Gamma-tubulin complex component 4 (Tubgcp4) in Mus musculus

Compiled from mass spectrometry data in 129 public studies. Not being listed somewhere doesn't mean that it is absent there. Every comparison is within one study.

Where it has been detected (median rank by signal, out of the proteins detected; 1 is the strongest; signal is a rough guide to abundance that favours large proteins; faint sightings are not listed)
* C2C12 cells	#1500 of 7200 (1 study)
* kidney glomerulus	#3100 of 8800 (1 study)
* calvarial osteoblasts	#2600 of 4800 (1 study)
* head	#2900 of 5800 (1 study)
* MIN6 cells	#3500 of 8300 (1 study)
* muscle stem cells	#3300 of 6900 (1 study)
* lung adenocarcinoma cells	#3000 of 5500 (1 study)
* Th17 cells	#3200 of 6000 (1 study)
* striatum	#3500 of 7200 (4 studies, 1400 to 5000)
* primary neurons	#4000 of 9200 (1 study)
* iKras PDAC cells	#3000 of 5100 (1 study)
* immortalized macrophages	#3000 of 4900 (1 study)
* cortical neurons	#3500 of 6900 (1 study)
* Pfa1 cells	#2700 of 4100 (1 study)
* midbrain	#3100 of 5100 (1 study)
* testis	#3700 of 7200 (1 study)
* B16-F10 cells	#3700 of 7400 (1 study)
* γδT17 cells	#3400 of 6100 (1 study)
* hippocampus	#3600 of 6600 (4 studies, 3100 to 4500)
* ML-1 cells	#3700 of 7000 (1 study)
* CD8+ T cells	#3600 of 6800 (9 studies, middle half 3400 to 4200)
* embryo	#3300 of 5700 (1 study)
* spermatocytes	#3700 of 7000 (1 study)
* small intestine	#3700 of 6900 (1 study)
* retinal progenitor cells	#3100 of 4700 (1 study)
* bone marrow-derived macrophages	#3600 of 6300 (3 studies, 3600 to 4500)
* embryonic fibroblasts	#3800 of 6900 (10 studies, middle half 3500 to 4100)
* Hoxb8 progenitor cells	#3200 of 4800 (1 study)
* CGR8 cells	#3600 of 6000 (1 study)
* Ba/F3 cells	#3400 of 5300 (2 studies, 3100 to 3700)
* gastruloids	#3300 of 5000 (1 study)
* mIMCD3 cells	#3500 of 5400 (1 study)
* spermatogonia	#4000 of 7300 (1 study)
* pericytes	#3300 of 5000 (1 study)
* NIH-3T3 cells	#3900 of 6800 (2 studies, 3600 to 4200)
* embryonic stem cells	#3800 of 6400 (9 studies, middle half 2800 to 3900)
* nucleus accumbens	#3500 of 5400 (1 study)
* hypothalamus	#4100 of 7100 (3 studies, 3400 to 4100)
* cytotoxic T cells	#4000 of 6800 (3 studies, 3800 to 4500)
* thymus	#4300 of 7900 (2 studies, 4300 to 4400)
* somites	#4200 of 7500 (1 study)
* activated B cells	#4400 of 7800 (2 studies, 4000 to 4800)
* neocortex	#3600 of 5100 (1 study)
* BV-2 cells	#4500 of 8100 (1 study)
* dorsal root ganglion	#4700 of 8800 (2 studies, 4000 to 5500)
* T cells	#4100 of 6800 (2 studies, 4000 to 4300)
* liver	#4800 of 8900 (3 studies, 4700 to 6300)
* IMG microglial cells	#4600 of 8100 (1 study)
* NSC-34 cells	#4100 of 6300 (1 study)
* blood progenitor cells	#4700 of 8300 (1 study)
* E0771 cells	#4000 of 6000 (1 study)
* brain	#4800 of 8400 (4 studies, 1300 to 6200)
* J774A.1 cells	#4100 of 5900 (1 study)
* anterior presomitic mesoderm	#4600 of 7500 (1 study)
* posterior presomitic mesoderm	#4600 of 7400 (1 study)
* bone marrow inflammatory monocytes	#4300 of 6700 (1 study)
* spleen	#4900 of 8300 (3 studies, 4800 to 5800)
* CD4+ T cells	#4500 of 7100 (3 studies, 3800 to 4900)
* cardiac outflow tract	#4300 of 6200 (1 study)
* B cells	#4200 of 6000 (1 study)
* brain endothelial cells	#4600 of 7200 (1 study)
* cerebellum	#4500 of 6700 (4 studies, 4000 to 4700)
* thalamus	#5100 of 8800 (1 study)
* N9 microglia	#4400 of 6300 (1 study)
* fibroblasts	#4900 of 7900 (1 study)
* embryo head	#4700 of 7400 (1 study)
* cortical astrocytes	#4500 of 6500 (1 study)
* cerebral cortex	#4700 of 7000 (3 studies, 3200 to 5500)
* Th2 cells	#4700 of 7100 (1 study)
* glomeruli	#5700 of 9700 (1 study)
* podocytes	#5100 of 7400 (1 study)
* colon epithelial cells	#5200 of 7700 (1 study)
* lung	#5800 of 9400 (2 studies, 4900 to 6600)
* thoracic aorta	#5300 of 7900 (1 study)
* hippocampal neurons	#5500 of 8000 (1 study)
* kidney	#5400 of 7900 (3 studies, 3300 to 7100)
* spinal cord stem cell cultures	#5400 of 7700 (1 study)
* ovary	#5500 of 7900 (1 study)
* visceral adipose tissue	#6000 of 8700 (1 study)

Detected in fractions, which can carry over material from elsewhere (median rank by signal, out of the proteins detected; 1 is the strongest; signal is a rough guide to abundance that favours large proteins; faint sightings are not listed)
* inferior colliculus, synaptosome-enriched P2 fraction	#720 of 4700 (1 study)
* striatum, synaptosomes	#1200 of 7800 (1 study)
* C2C12 cells, cytoplasm	#1300 of 6900 (1 study)

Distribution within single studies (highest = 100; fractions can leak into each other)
* brain 100, liver 12, kidney 7
* paw skin 100, dorsal root ganglion 43, sciatic nerve 36, dorsal spinal cord 32
* fractions of 4T1 cells: small extracellular vesicles 100, 2800 g pellet 81, large extracellular vesicles 54, blebbisomes 44

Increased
* ethanol vs untreated, in wild-type cells, in mouse kidney medullary (KM) cells: quantified only in WT EtOH (n=3)
* tirapazamine-resistant subline (kept in 5 µM tirapazamine) vs parental line, in mouse MH22a hepatoma cells: 1.4× (n=3)

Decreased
* activated vs naive, in primary B cells from mouse lymph nodes: 2.1× (n=3)
* wild-type C. rodentium-attached cells (6 dpi) vs uninfected, in EpCAM+ colonic epithelial cells sorted from distal colon of C57BL/6 mice: 1.5× (n=3)
* CRM12 C. rodentium-attached cells (6 dpi) vs uninfected, in EpCAM+ colonic epithelial cells sorted from distal colon of C57BL/6 mice: 1.5× (n=3)
* CYLD-deficient vs wild-type, day 3 of reprogramming, in mouse embryonic fibroblasts and early iPSC colonies during reprogramming with Yamanaka factors: 2.4× (n=3)
* CYLD-deficient vs wild-type, day 4 of reprogramming, in mouse embryonic fibroblasts and early iPSC colonies during reprogramming with Yamanaka factors: 3.6× (n=3)
* Lonp1 siRNA knockdown (48 h) vs non-targeting siRNA, in immortalized mouse embryonic fibroblasts: quantified only in control (n=3)
* Clpp knockout plus Lonp1 knockdown vs control, in immortalized mouse embryonic fibroblasts: quantified only in control (n=3)
* Lonp1 siRNA knockdown vs non-targeting siRNA, both in Clpp knockout cells, in immortalized mouse embryonic fibroblasts: quantified only in CLPP KO (n=3)
* LPS (6 h) vs untreated, in immortalized mouse macrophages (wild type): 1.9× (n=3)

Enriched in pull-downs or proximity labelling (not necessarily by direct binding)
* AP-2 alpha immunoprecipitation vs control IgG immunoprecipitation, in anti-AP-2 alpha and control IgG immunoprecipitates from cerebellum of 8-week-old wild-type mice: quantified only in AP-2 alpha IP (n=4)
* AP-2α pull-down vs control IgG, in anti-AP-2α pull-downs from embryonic mouse telencephalon (cortex) lysates vs anti-IgG pull-downs from embryonic mouse telencephalon (cortex) lysates: quantified only in AP-2α pull-down (n=5)

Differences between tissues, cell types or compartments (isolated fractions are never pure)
* kidney vs brain, in Mus musculus: 14× lower (n=2)
* liver vs brain, in Mus musculus: 8.4× lower (n=2)
* nucleus vs cytosol, in mouse neural stem cells: 1.8× lower (n=4)